Protein phosphatase PP1 regulatory subunit sds22 (NCU08385), Neurospora crassa

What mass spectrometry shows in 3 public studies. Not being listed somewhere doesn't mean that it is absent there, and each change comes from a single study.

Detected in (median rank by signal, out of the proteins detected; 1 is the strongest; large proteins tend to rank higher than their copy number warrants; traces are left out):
cultured cells | #1300 of 3200 (2 studies)
conidia | #1600 of 3600 (1 study)
mycelium | #1700 of 3600 (1 study)